# Pseudomonas aeruginosa PAO1 wild-type proteome 60 minutes after spectinomycin versus before

Wild-type Pseudomonas aeruginosa PAO1 growing in LB was treated with a high dose of spectinomycin, an aminoglycoside-like antibiotic that blocks translation on the 30S ribosomal subunit. Cells taken 60 minutes later were compared with cells taken at the moment of addition. With new synthesis stopped, proteins that drop are being degraded or lost faster than the bulk of the proteome.

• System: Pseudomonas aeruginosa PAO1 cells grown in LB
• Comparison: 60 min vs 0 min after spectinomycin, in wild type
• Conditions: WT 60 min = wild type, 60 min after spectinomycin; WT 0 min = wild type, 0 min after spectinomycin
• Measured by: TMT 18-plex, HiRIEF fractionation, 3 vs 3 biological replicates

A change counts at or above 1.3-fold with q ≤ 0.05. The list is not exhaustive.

Of 1977 proteins tested, 4 were higher and 15 lower in “WT 60 min” than in “WT 0 min”.

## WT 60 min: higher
DUF3509 domain-containing protein (PA0805) [Q9I5D3]: 3.7-fold, 3/3 agree; 3'-phosphate/5'-hydroxy nucleic acid ligase (PA5471) [Q9HT99]: 3.6-fold, 3/3 agree; Magnesium-transporting ATPase, P-type 1 (mgtA) [Q9HUY5]: 2.3-fold, 3/3 agree; Probable peptide chain release factor (PA5470) [Q9HTA0]: 2.1-fold, 3/3 agree.

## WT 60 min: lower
Flagellar protein FliT (PA1096) [Q9I4N5]: 4-fold, 3/3 agree; Flg_hook domain-containing protein (PA1441) [Q9I3Q6]: 2.3-fold, 3/3 agree; LysM domain-containing protein (PA0667) [Q9I5Q4]: 2.2-fold, 3/3 agree; B-type flagellar hook-associated protein 2 (fliD) [Q9K3C5]: 2.1-fold, 3/3 agree; Flagellar hook-associated protein type 3 FlgL (flgL) [Q9I4P2]: 2.1-fold, 3/3 agree; Probable outer membrane protein (PA1048) [Q9I4S6]: 1.7-fold, 3/3 agree; Basal-body rod modification protein FlgD (flgD) [Q9I4Q0]: 1.7-fold, 3/3 agree; Flagellar hook protein FlgE (flgE) [Q9I4P9]: 1.7-fold, 3/3 agree; Lipoprotein YgdI/YgdR-like SH3-like domain-containing protein (PA2453) [Q9I129]: 1.6-fold, 3/3 agree; Flagellar hook-associated protein 1 (flgK) [Q9I4P3]: 1.6-fold, 3/3 agree; Heat-shock protein IbpA (ibpA) [Q9HZ98]: 1.6-fold, 3/3 agree; UDP-glucose 6-dehydrogenase (PA3559) [Q9HY58]: 1.5-fold, 3/3 agree; Cell division protein FtsZ (ftsZ) [P47204]: 1.4-fold, 3/3 agree; Uncharacterized protein PA2604 (PA2604) [Q03268]: 1.4-fold, 3/3 agree.
Chain-length determining protein (PA0938) [Q9I520]: 1.4-fold, 3/3 agree.

Many of the falling proteins are flagellar components, including FliT, FliD, FlgL, FlgK, FlgE and FlgD, along with the small heat shock protein IbpA and the cell division protein FtsZ. The proteins that rise, PA0805, PA5471 and PA5470, may reflect residual synthesis of stress-induced genes despite the antibiotic.